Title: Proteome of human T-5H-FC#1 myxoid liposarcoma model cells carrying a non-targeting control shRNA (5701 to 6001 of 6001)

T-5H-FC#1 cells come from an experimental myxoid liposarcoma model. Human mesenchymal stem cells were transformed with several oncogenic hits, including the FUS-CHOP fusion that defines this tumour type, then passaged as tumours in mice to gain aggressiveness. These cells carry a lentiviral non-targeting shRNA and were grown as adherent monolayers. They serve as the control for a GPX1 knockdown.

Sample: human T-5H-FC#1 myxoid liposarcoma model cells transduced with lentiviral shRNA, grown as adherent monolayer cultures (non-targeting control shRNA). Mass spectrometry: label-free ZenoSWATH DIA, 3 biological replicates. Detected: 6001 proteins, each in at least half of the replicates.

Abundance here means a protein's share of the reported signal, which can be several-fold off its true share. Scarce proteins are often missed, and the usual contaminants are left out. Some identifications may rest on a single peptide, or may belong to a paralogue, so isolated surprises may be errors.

MAPK4 (Mitogen-activated protein kinase 4); 5.6 ppm, seen in 2 of 3
DHX40 (Probable ATP-dependent RNA helicase DHX40); 5.5 ppm, seen in 2 of 3
SFT2D2 (Vesicle transport protein SFT2B); 5.5 ppm, seen in 2 of 3
GOLGA7 (Golgin subfamily A member 7); 5.5 ppm
KIAA1217 (Sickle tail protein homolog); 5.5 ppm, seen in 2 of 3
BRCA1 (Breast cancer type 1 susceptibility protein); 5.5 ppm
DKK1 (Dickkopf-related protein 1); 5.5 ppm, seen in 2 of 3
ZNF768 (Zinc finger protein 768); 5.5 ppm
ZNF384 (Zinc finger protein 384); 5.5 ppm, seen in 2 of 3
RERE (Arginine-glutamic acid dipeptide repeats protein); 5.5 ppm, seen in 2 of 3
CIZ1 (Cip1-interacting zinc finger protein); 5.5 ppm, seen in 2 of 3
FAM234A (Protein FAM234A); 5.5 ppm, seen in 2 of 3
PXK (PX domain-containing protein kinase-like protein); 5.5 ppm, seen in 2 of 3
GALNS (N-acetylgalactosamine-6-sulfatase); 5.5 ppm, seen in 2 of 3
ERMP1 (Endoplasmic reticulum metallopeptidase 1); 5.5 ppm, seen in 2 of 3
RANBP10 (Ran-binding protein 10); 5.5 ppm, seen in 2 of 3
VPS37B (Vacuolar protein sorting-associated protein 37B); 5.5 ppm
ICMT (Protein-S-isoprenylcysteine O-methyltransferase); 5.5 ppm
SLC39A1 (Zinc transporter ZIP1); 5.5 ppm, seen in 2 of 3
VRK2 (Serine/threonine-protein kinase VRK2); 5.5 ppm
PTGR2 (Prostaglandin reductase 2); 5.5 ppm, seen in 2 of 3
PPT2 (Lysosomal thioesterase PPT2); 5.5 ppm, seen in 2 of 3
NR2F2 (COUP transcription factor 2); 5.4 ppm
STING1 (Stimulator of interferon genes protein); 5.4 ppm
HMGN5 (High mobility group nucleosome-binding domain-containing protein 5); 5.4 ppm, seen in 2 of 3
APH1A (Gamma-secretase subunit APH-1A); 5.4 ppm, seen in 2 of 3
TRIM41 (E3 ubiquitin-protein ligase TRIM41); 5.4 ppm, seen in 2 of 3
ZNF668 (Zinc finger protein 668); 5.4 ppm, seen in 2 of 3
DPP8 (Dipeptidyl peptidase 8); 5.4 ppm, seen in 2 of 3
TAF6L (TAF6-like RNA polymerase II p300/CBP-associated factor-associated factor 65 kDa subunit 6L); 5.4 ppm, seen in 2 of 3
PTPMT1 (Phosphatidylglycerophosphatase and protein-tyrosine phosphatase 1); 5.4 ppm, seen in 2 of 3
BTBD2 (BTB/POZ domain-containing protein 2); 5.4 ppm, seen in 2 of 3
CTH (Cystathionine gamma-lyase); 5.4 ppm, seen in 2 of 3
KIF20A (Kinesin-like protein KIF20A); 5.4 ppm
ARG2 (Arginase-2, mitochondrial); 5.4 ppm, seen in 2 of 3
SLC6A15 (Sodium-dependent neutral amino acid transporter B(0)AT2); 5.4 ppm, seen in 2 of 3
GPD1L (Glycerol-3-phosphate dehydrogenase 1-like protein); 5.4 ppm, seen in 2 of 3
NABP1 (SOSS complex subunit B2); 5.3 ppm, seen in 2 of 3
NHLRC3 (NHL repeat-containing protein 3); 5.3 ppm, seen in 2 of 3
TRIM38 (E3 ubiquitin-protein ligase TRIM38); 5.3 ppm, seen in 2 of 3
RYBP (RING1 and YY1-binding protein); 5.3 ppm, seen in 2 of 3
MLST8 (Target of rapamycin complex subunit LST8); 5.3 ppm
TRIM27 (Zinc finger protein RFP); 5.3 ppm, seen in 2 of 3
NRP2 (Neuropilin-2); 5.3 ppm, seen in 2 of 3
TAF5L (TAF5-like RNA polymerase II p300/CBP-associated factor-associated factor 65 kDa subunit 5L); 5.3 ppm, seen in 2 of 3
RSF1 (Remodeling and spacing factor 1); 5.3 ppm
IBA57 (Iron-sulfur cluster assembly factor IBA57, mitochondrial); 5.3 ppm, seen in 2 of 3
CENPX (Centromere protein X); 5.3 ppm, seen in 2 of 3
SELENOT (Thioredoxin reductase-like selenoprotein T); 5.3 ppm, seen in 2 of 3
MZT2A (Mitotic-spindle organizing protein 2A); 5.3 ppm, seen in 2 of 3
CDK13 (Cyclin-dependent kinase 13); 5.3 ppm
GALT (Galactose-1-phosphate uridylyltransferase); 5.2 ppm, seen in 2 of 3
SLC22A18; 5.2 ppm, seen in 2 of 3
EXT1 (Exostosin-1); 5.2 ppm, seen in 2 of 3
PRKRIP1 (PRKR-interacting protein 1); 5.2 ppm, seen in 2 of 3
CCDC32 (Coiled-coil domain-containing protein 32); 5.2 ppm
IFT122 (Intraflagellar transport protein 122 homolog); 5.2 ppm
KIAA0319L (Dyslexia-associated protein KIAA0319-like protein); 5.2 ppm, seen in 2 of 3
TIMM17B (Mitochondrial import inner membrane translocase subunit Tim17-B); 5.2 ppm
MED26 (Mediator of RNA polymerase II transcription subunit 26); 5.2 ppm, seen in 2 of 3
TFPT (TCF3 fusion partner); 5.2 ppm, seen in 2 of 3
CHAC2 (Glutathione-specific gamma-glutamylcyclotransferase 2); 5.1 ppm, seen in 2 of 3
GRK6 (G protein-coupled receptor kinase 6); 5.1 ppm, seen in 2 of 3
AP4M1 (AP-4 complex subunit mu-1); 5.1 ppm, seen in 2 of 3
DNAJB5 (DnaJ homolog subfamily B member 5); 5.1 ppm, seen in 2 of 3
TBC1D20 (TBC1 domain family member 20); 5.1 ppm, seen in 2 of 3
TAF9B (Transcription initiation factor TFIID subunit 9B); 5.1 ppm, seen in 2 of 3
HPS3 (BLOC-2 complex member HPS3); 5.1 ppm, seen in 2 of 3
BRAF (Serine/threonine-protein kinase B-raf); 5.1 ppm, seen in 2 of 3
FILIP1L (Filamin A-interacting protein 1-like); 5.1 ppm
AP1G2 (AP-1 complex subunit gamma-like 2); 5.1 ppm, seen in 2 of 3
HMGN4 (High mobility group nucleosome-binding domain-containing protein 4); 5.1 ppm, seen in 2 of 3
RYR1 (Ryanodine receptor 1); 5.1 ppm, seen in 2 of 3
TTF2 (Transcription termination factor 2); 5.1 ppm, seen in 2 of 3
TEAD3 (Transcriptional enhancer factor TEF-5); 5.1 ppm, seen in 2 of 3
GEMIN8 (Gem-associated protein 8); 5.1 ppm, seen in 2 of 3
SAMD9L (Sterile alpha motif domain-containing protein 9-like); 5.1 ppm, seen in 2 of 3
ATG9A (Autophagy-related protein 9A); 5 ppm, seen in 2 of 3
MEST (Mesoderm-specific transcript homolog protein); 5 ppm
FBXL20 (F-box/LRR-repeat protein 20); 5 ppm, seen in 2 of 3
MAEA (E3 ubiquitin-protein transferase MAEA); 5 ppm, seen in 2 of 3
LDLRAP1 (Low density lipoprotein receptor adapter protein 1); 5 ppm, seen in 2 of 3
ATM (Serine-protein kinase ATM); 5 ppm, seen in 2 of 3
CDH13 (Cadherin-13); 5 ppm, seen in 2 of 3
ITPRID2 (Protein ITPRID2); 5 ppm
SPAG1 (Sperm-associated antigen 1); 5 ppm, seen in 2 of 3
WASH6P (WAS protein family homolog 6); 5 ppm
TMEM200A (Transmembrane protein 200A); 5 ppm, seen in 2 of 3
YIPF6 (Protein YIPF6); 5 ppm, seen in 2 of 3
MTG2 (Mitochondrial ribosome-associated GTPase 2); 5 ppm, seen in 2 of 3
USP1 (Ubiquitin carboxyl-terminal hydrolase 1); 5 ppm
APBB1IP (Amyloid beta A4 precursor protein-binding family B member 1-interacting protein); 5 ppm, seen in 2 of 3
CCNDBP1 (Cyclin-D1-binding protein 1); 4.9 ppm, seen in 2 of 3
KRTCAP2 (Dolichyl-diphosphooligosaccharide--protein glycosyltransferase subunit KCP2); 4.9 ppm
ANKRD50 (Ankyrin repeat domain-containing protein 50); 4.9 ppm, seen in 2 of 3
RHOBTB3 (Rho-related BTB domain-containing protein 3); 4.9 ppm, seen in 2 of 3
SNX11 (Sorting nexin-11); 4.9 ppm, seen in 2 of 3
CEP76 (Centrosomal protein of 76 kDa); 4.9 ppm, seen in 2 of 3
PSEN1 (Presenilin-1); 4.9 ppm, seen in 2 of 3
BRIP1 (Fanconi anemia group J protein); 4.9 ppm, seen in 2 of 3
ZFYVE21 (Zinc finger FYVE domain-containing protein 21); 4.9 ppm, seen in 2 of 3
RAD51C (DNA repair protein RAD51 homolog 3); 4.8 ppm, seen in 2 of 3
CABIN1 (Calcineurin-binding protein cabin-1); 4.8 ppm, seen in 2 of 3
PCDHGB5 (Protocadherin gamma-B5); 4.8 ppm, seen in 2 of 3
RPTOR (Regulatory-associated protein of mTOR); 4.8 ppm, seen in 2 of 3
BGN (Biglycan); 4.8 ppm
KCTD3 (BTB/POZ domain-containing protein KCTD3); 4.8 ppm, seen in 2 of 3
CIAO3 (Cytosolic iron-sulfur assembly component 3); 4.7 ppm, seen in 2 of 3
NPEPL1 (Probable aminopeptidase NPEPL1); 4.7 ppm, seen in 2 of 3
ZAP70 (Tyrosine-protein kinase ZAP-70); 4.7 ppm
PHLDA3 (Pleckstrin homology-like domain family A member 3); 4.7 ppm, seen in 2 of 3
SHB (SH2 domain-containing adapter protein B); 4.7 ppm, seen in 2 of 3
ST3GAL1 (CMP-N-acetylneuraminate-beta-galactosamide-alpha-2,3-sialyltransferase 1); 4.7 ppm, seen in 2 of 3
LONP2 (Lon protease homolog 2, peroxisomal); 4.7 ppm
PMS1 (PMS1 protein homolog 1); 4.7 ppm
SKA2 (Spindle and kinetochore-associated protein 2); 4.7 ppm, seen in 2 of 3
MAN1A2 (Mannosyl-oligosaccharide 1,2-alpha-mannosidase IB); 4.7 ppm, seen in 2 of 3
UTP23 (rRNA-processing protein UTP23 homolog); 4.7 ppm, seen in 2 of 3
ANAPC13 (Anaphase-promoting complex subunit 13); 4.7 ppm, seen in 2 of 3
KAT8 (Histone acetyltransferase KAT8); 4.6 ppm, seen in 2 of 3
PIAS1 (E3 SUMO-protein ligase PIAS1); 4.6 ppm
CYFIP2 (Cytoplasmic FMR1-interacting protein 2); 4.6 ppm, seen in 2 of 3
NDFIP2 (NEDD4 family-interacting protein 2); 4.6 ppm, seen in 2 of 3
ARL10 (ADP-ribosylation factor-like protein 10); 4.6 ppm, seen in 2 of 3
DDX60L (Probable ATP-dependent RNA helicase DDX60-like); 4.6 ppm, seen in 2 of 3
BRI3 (Membrane protein BRI3); 4.6 ppm, seen in 2 of 3
FST (Follistatin); 4.6 ppm, seen in 2 of 3
FAM111B (Serine protease FAM111B); 4.6 ppm, seen in 2 of 3
SDR39U1 (Epimerase family protein SDR39U1); 4.5 ppm, seen in 2 of 3
IPO13 (Importin-13); 4.5 ppm, seen in 2 of 3
CHCHD7 (Coiled-coil-helix-coiled-coil-helix domain-containing protein 7); 4.5 ppm, seen in 2 of 3
VEZF1 (Vascular endothelial zinc finger 1); 4.5 ppm
FAM76B (Protein FAM76B); 4.5 ppm, seen in 2 of 3
BRD7 (Bromodomain-containing protein 7); 4.5 ppm, seen in 2 of 3
ABCC4 (ATP-binding cassette sub-family C member 4); 4.5 ppm, seen in 2 of 3
RMI2 (RecQ-mediated genome instability protein 2); 4.5 ppm, seen in 2 of 3
CLSTN1 (Calsyntenin-1); 4.4 ppm
SLC25A17 (Peroxisomal membrane protein PMP34); 4.4 ppm, seen in 2 of 3
CDC25B (M-phase inducer phosphatase 2); 4.4 ppm
PSMC3IP (Homologous-pairing protein 2 homolog); 4.4 ppm, seen in 2 of 3
DECR2 (Peroxisomal 2,4-dienoyl-CoA reductase [(3E)-enoyl-CoA-producing]); 4.4 ppm, seen in 2 of 3
TMEM41A (Transmembrane protein 41A); 4.3 ppm, seen in 2 of 3
SFRP1 (Secreted frizzled-related protein 1); 4.3 ppm
CYB561D2 (Transmembrane reductase CYB561D2); 4.3 ppm, seen in 2 of 3
ACSF3 (Malonate--CoA ligase ACSF3, mitochondrial); 4.3 ppm, seen in 2 of 3
ATAD2 (ATPase family AAA domain-containing protein 2); 4.3 ppm, seen in 2 of 3
LIMK1 (LIM domain kinase 1); 4.3 ppm, seen in 2 of 3
WDR19 (WD repeat-containing protein 19); 4.3 ppm, seen in 2 of 3
ZHX3 (Zinc fingers and homeoboxes protein 3); 4.3 ppm, seen in 2 of 3
BIRC5 (Baculoviral IAP repeat-containing protein 5); 4.3 ppm, seen in 2 of 3
DHX34 (Probable ATP-dependent RNA helicase DHX34); 4.3 ppm, seen in 2 of 3
TTC19 (Tetratricopeptide repeat protein 19, mitochondrial); 4.3 ppm, seen in 2 of 3
RASSF7 (Ras association domain-containing protein 7); 4.3 ppm, seen in 2 of 3
METTL2B (tRNA N(3)-cytidine methyltransferase METTL2B); 4.3 ppm
KLHL7 (Kelch-like protein 7); 4.3 ppm
SNX33 (Sorting nexin-33); 4.2 ppm, seen in 2 of 3
AGMAT (Guanidino acid hydrolase, mitochondrial); 4.2 ppm, seen in 2 of 3
VPS13A (Intermembrane lipid transfer protein VPS13A); 4.2 ppm, seen in 2 of 3
FANCA (Fanconi anemia group A protein); 4.2 ppm, seen in 2 of 3
PLPP3 (Phospholipid phosphatase 3); 4.2 ppm, seen in 2 of 3
SLC38A10 (Solute carrier family 38 member 10); 4.2 ppm, seen in 2 of 3
ELF1 (ETS-related transcription factor Elf-1); 4.2 ppm, seen in 2 of 3
FRMD8 (FERM domain-containing protein 8); 4.2 ppm, seen in 2 of 3
ZBTB11 (Zinc finger and BTB domain-containing protein 11); 4.2 ppm, seen in 2 of 3
SYNGR1 (Synaptogyrin-1); 4.1 ppm, seen in 2 of 3
PRORP (Mitochondrial ribonuclease P catalytic subunit); 4.1 ppm, seen in 2 of 3
SLC9A7 (Sodium/hydrogen exchanger 7); 4.1 ppm, seen in 2 of 3
VSIR (V-type immunoglobulin domain-containing suppressor of T-cell activation); 4.1 ppm, seen in 2 of 3
CENPK (Centromere protein K); 4.1 ppm, seen in 2 of 3
TEAD1 (Transcriptional enhancer factor TEF-1); 4.1 ppm, seen in 2 of 3
MANBA (Beta-mannosidase); 4 ppm, seen in 2 of 3
THAP11 (THAP domain-containing protein 11); 4 ppm, seen in 2 of 3
CRTC2 (CREB-regulated transcription coactivator 2); 3.9 ppm, seen in 2 of 3
IRAK4 (Interleukin-1 receptor-associated kinase 4); 3.9 ppm, seen in 2 of 3
AZI2 (5-azacytidine-induced protein 2); 3.9 ppm, seen in 2 of 3
RAB5IF (GEL complex subunit OPTI); 3.9 ppm, seen in 2 of 3
TRIM4 (E3 ubiquitin-protein ligase TRIM4); 3.9 ppm, seen in 2 of 3
MED19 (Mediator of RNA polymerase II transcription subunit 19); 3.9 ppm, seen in 2 of 3
TRUB2 (Pseudouridylate synthase TRUB2, mitochondrial); 3.9 ppm
B3GALT6 (Beta-1,3-galactosyltransferase 6); 3.9 ppm, seen in 2 of 3
TDRKH (Tudor and KH domain-containing protein); 3.9 ppm, seen in 2 of 3
F11R (Junctional adhesion molecule A); 3.9 ppm, seen in 2 of 3
HSPBAP1 (HSPB1-associated protein 1); 3.9 ppm, seen in 2 of 3
ATP11C (Phospholipid-transporting ATPase IG); 3.9 ppm, seen in 2 of 3
KANSL3 (KAT8 regulatory NSL complex subunit 3); 3.8 ppm, seen in 2 of 3
CRIM1 (Cysteine-rich motor neuron 1 protein); 3.8 ppm, seen in 2 of 3
PRRX1 (Paired mesoderm homeobox protein 1); 3.8 ppm, seen in 2 of 3
PTPRJ (Receptor-type tyrosine-protein phosphatase eta); 3.8 ppm, seen in 2 of 3
AP4B1 (AP-4 complex subunit beta-1); 3.8 ppm, seen in 2 of 3
EHD3 (EH domain-containing protein 3); 3.8 ppm, seen in 2 of 3
NSMCE4A (Non-structural maintenance of chromosomes element 4 homolog A); 3.8 ppm, seen in 2 of 3
ARID4B (AT-rich interactive domain-containing protein 4B); 3.8 ppm, seen in 2 of 3
PJA2 (E3 ubiquitin-protein ligase Praja-2); 3.8 ppm, seen in 2 of 3
NSMAF (Protein FAN); 3.8 ppm, seen in 2 of 3
DLG5 (Disks large homolog 5); 3.8 ppm, seen in 2 of 3
TSC1 (Hamartin); 3.8 ppm, seen in 2 of 3
MMS22L (Protein MMS22-like); 3.8 ppm, seen in 2 of 3
SPTBN4 (Spectrin beta chain, non-erythrocytic 4); 3.8 ppm, seen in 2 of 3
VAV2 (Guanine nucleotide exchange factor VAV2); 3.7 ppm, seen in 2 of 3
MAFG (Transcription factor MafG); 3.7 ppm, seen in 2 of 3
CPQ (Carboxypeptidase Q); 3.7 ppm, seen in 2 of 3
TNRC6A (Trinucleotide repeat-containing gene 6A protein); 3.7 ppm, seen in 2 of 3
PHKB (Phosphorylase b kinase regulatory subunit beta); 3.7 ppm, seen in 2 of 3
R3HCC1 (R3H and coiled-coil domain-containing protein 1); 3.7 ppm, seen in 2 of 3
B4GALT4 (Beta-1,4-galactosyltransferase 4); 3.7 ppm, seen in 2 of 3
NAB1 (NGFI-A-binding protein 1); 3.7 ppm, seen in 2 of 3
KAT6A (Histone acetyltransferase KAT6A); 3.6 ppm, seen in 2 of 3
KDM8 (Bifunctional peptidase and arginyl-hydroxylase JMJD5); 3.6 ppm, seen in 2 of 3
MBD4 (Methyl-CpG-binding domain protein 4); 3.6 ppm, seen in 2 of 3
FCGRT (IgG receptor FcRn large subunit p51); 3.6 ppm, seen in 2 of 3
MADD (MAP kinase-activating death domain protein); 3.6 ppm, seen in 2 of 3
NCBP2AS2 (Protein NCBP2AS2); 3.6 ppm, seen in 2 of 3
MTCL1 (Microtubule cross-linking factor 1); 3.6 ppm, seen in 2 of 3
PCOLCE (Procollagen C-endopeptidase enhancer 1); 3.6 ppm, seen in 2 of 3
GPR180 (Integral membrane protein GPR180); 3.6 ppm, seen in 2 of 3
C19orf54; 3.5 ppm, seen in 2 of 3
BARD1 (BRCA1-associated RING domain protein 1); 3.5 ppm
C6orf120 (UPF0669 protein C6orf120); 3.5 ppm, seen in 2 of 3
TMEM237 (Transmembrane protein 237); 3.5 ppm, seen in 2 of 3
FMC1 (Protein FMC1 homolog); 3.5 ppm, seen in 2 of 3
CEP78 (Centrosomal protein of 78 kDa); 3.5 ppm, seen in 2 of 3
FHOD3 (FH1/FH2 domain-containing protein 3); 3.5 ppm, seen in 2 of 3
BNIP3L (BCL2/adenovirus E1B 19 kDa protein-interacting protein 3-like); 3.5 ppm, seen in 2 of 3
IFT172 (Intraflagellar transport protein 172 homolog); 3.4 ppm, seen in 2 of 3
IFT20 (Intraflagellar transport protein 20 homolog); 3.4 ppm, seen in 2 of 3
BANP (Protein BANP); 3.4 ppm
QSER1 (Glutamine and serine-rich protein 1); 3.4 ppm, seen in 2 of 3
TRAPPC9 (Trafficking protein particle complex subunit 9); 3.4 ppm, seen in 2 of 3
MPV17L2 (Mpv17-like protein 2); 3.4 ppm, seen in 2 of 3
RNF34 (E3 ubiquitin-protein ligase RNF34); 3.4 ppm
CCP110 (Centriolar coiled-coil protein of 110 kDa); 3.3 ppm, seen in 2 of 3
SYTL4 (Synaptotagmin-like protein 4); 3.3 ppm, seen in 2 of 3
SAT2 (Thialysine N-epsilon-acetyltransferase); 3.3 ppm, seen in 2 of 3
DCLK1 (Serine/threonine-protein kinase DCLK1); 3.2 ppm, seen in 2 of 3
EIF4EBP2 (Eukaryotic translation initiation factor 4E-binding protein 2); 3.2 ppm
FUT11 (GDP-fucose protein O-fucosyltransferase 4); 3.2 ppm
PDGFRB (Platelet-derived growth factor receptor beta); 3.2 ppm, seen in 2 of 3
SETD1A (Histone-lysine N-methyltransferase SETD1A); 3.1 ppm, seen in 2 of 3
RRN3 (RNA polymerase I-specific transcription initiation factor RRN3); 3.1 ppm, seen in 2 of 3
TANGO6 (Transport and Golgi organization protein 6 homolog); 3.1 ppm, seen in 2 of 3
TGFB2 (Transforming growth factor beta-2 proprotein); 3.1 ppm, seen in 2 of 3
NFKBIE (NF-kappa-B inhibitor epsilon); 3.1 ppm, seen in 2 of 3
MAU2 (MAU2 chromatid cohesion factor homolog); 3 ppm, seen in 2 of 3
RAP2A (Ras-related protein Rap-2a); 3 ppm, seen in 2 of 3
CDC42SE1 (CDC42 small effector protein 1); 3 ppm, seen in 2 of 3
MED13 (Mediator of RNA polymerase II transcription subunit 13); 3 ppm, seen in 2 of 3
HDHD3 (Haloacid dehalogenase-like hydrolase domain-containing protein 3); 3 ppm, seen in 2 of 3
PARD6B (Partitioning defective 6 homolog beta); 3 ppm, seen in 2 of 3
ALG3 (Dol-P-Man:Man(5)GlcNAc(2)-PP-Dol alpha-1,3-mannosyltransferase); 3 ppm, seen in 2 of 3
NHEJ1 (Non-homologous end-joining factor 1); 3 ppm, seen in 2 of 3
STIM2 (Stromal interaction molecule 2); 3 ppm, seen in 2 of 3
RALGAPA1 (Ral GTPase-activating protein subunit alpha-1); 3 ppm, seen in 2 of 3
TREX1 (Three-prime repair exonuclease 1); 3 ppm, seen in 2 of 3
FBXL19 (F-box/LRR-repeat protein 19); 2.9 ppm, seen in 2 of 3
TSEN2 (tRNA-splicing endonuclease subunit Sen2); 2.9 ppm, seen in 2 of 3
FBXO38 (F-box only protein 38); 2.9 ppm, seen in 2 of 3
SIK3 (Serine/threonine-protein kinase SIK3); 2.8 ppm, seen in 2 of 3
KATNA1 (Katanin p60 ATPase-containing subunit A1); 2.8 ppm, seen in 2 of 3
C1orf198 (Uncharacterized protein C1orf198); 2.8 ppm, seen in 2 of 3
PTGFRN (Prostaglandin F2 receptor negative regulator); 2.8 ppm, seen in 2 of 3
SIN3B (Paired amphipathic helix protein Sin3b); 2.8 ppm, seen in 2 of 3
ROBO1 (Roundabout homolog 1); 2.8 ppm, seen in 2 of 3
TTC28 (Tetratricopeptide repeat protein 28); 2.8 ppm, seen in 2 of 3
POLE2 (DNA polymerase epsilon subunit 2); 2.8 ppm, seen in 2 of 3
PSTPIP2 (Proline-serine-threonine phosphatase-interacting protein 2); 2.7 ppm, seen in 2 of 3
RNF169 (E3 ubiquitin-protein ligase RNF169); 2.7 ppm
UMAD1 (UBAP1-MVB12-associated (UMA)-domain containing protein 1); 2.7 ppm, seen in 2 of 3
MANEA (Glycoprotein endo-alpha-1,2-mannosidase); 2.7 ppm, seen in 2 of 3
KLHDC2 (Kelch domain-containing protein 2); 2.7 ppm, seen in 2 of 3
NKIRAS2 (NF-kappa-B inhibitor-interacting Ras-like protein 2); 2.7 ppm, seen in 2 of 3
ZNF592 (Zinc finger protein 592); 2.6 ppm, seen in 2 of 3
RASAL2 (Ras GTPase-activating protein nGAP); 2.6 ppm, seen in 2 of 3
LYSMD1 (LysM and putative peptidoglycan-binding domain-containing protein 1); 2.6 ppm, seen in 2 of 3
TIMELESS (Protein timeless homolog); 2.6 ppm, seen in 2 of 3
EPN3 (Epsin-3); 2.5 ppm, seen in 2 of 3
PARVB (Beta-parvin); 2.5 ppm, seen in 2 of 3
TUBGCP6 (Gamma-tubulin complex component 6); 2.4 ppm, seen in 2 of 3
RAD54L2 (Helicase ARIP4); 2.4 ppm, seen in 2 of 3
ALG6 (Dolichyl pyrophosphate Man9GlcNAc2 alpha-1,3-glucosyltransferase); 2.4 ppm, seen in 2 of 3
PHYH (Phytanoyl-CoA dioxygenase, peroxisomal); 2.4 ppm, seen in 2 of 3
RAD54B (DNA repair and recombination protein RAD54B); 2.4 ppm, seen in 2 of 3
TMEM177 (Transmembrane protein 177); 2.3 ppm, seen in 2 of 3
MCEE (Methylmalonyl-CoA epimerase, mitochondrial); 2.3 ppm, seen in 2 of 3
PAPOLG (Poly(A) polymerase gamma); 2.2 ppm, seen in 2 of 3
TCEAL3 (Transcription elongation factor A protein-like 3); 2.2 ppm, seen in 2 of 3
IL1RAP (Interleukin-1 receptor accessory protein); 2.2 ppm, seen in 2 of 3
KIDINS220 (Kinase D-interacting substrate of 220 kDa); 2.1 ppm, seen in 2 of 3
CIBAR1 (CBY1-interacting BAR domain-containing protein 1); 2.1 ppm, seen in 2 of 3
CACTIN (Splicing factor Cactin); 2 ppm, seen in 2 of 3
PHKA2 (Phosphorylase b kinase regulatory subunit alpha, liver isoform); 2 ppm, seen in 2 of 3
LZTR1 (Leucine-zipper-like transcriptional regulator 1); 1.9 ppm, seen in 2 of 3
ASXL2 (Putative Polycomb group protein ASXL2); 1.9 ppm, seen in 2 of 3
NCOA7 (Nuclear receptor coactivator 7); 1.8 ppm, seen in 2 of 3
RIN2 (Ras and Rab interactor 2); 1.7 ppm, seen in 2 of 3
TTC38 (Tetratricopeptide repeat protein 38); 1.6 ppm, seen in 2 of 3
NFIX (Nuclear factor 1 X-type); 1.6 ppm, seen in 2 of 3
IFI30 (Gamma-interferon-inducible lysosomal thiol reductase); 1.5 ppm, seen in 2 of 3
TRHDE (Thyrotropin-releasing hormone-degrading ectoenzyme); 1.5 ppm, seen in 2 of 3
FBXO45 (F-box/SPRY domain-containing protein 1); 1.5 ppm, seen in 2 of 3
TRIM47 (E3 ubiquitin-protein ligase TRIM47); 1.3 ppm, seen in 2 of 3
SH2B1 (SH2B adapter protein 1); 1.3 ppm, seen in 2 of 3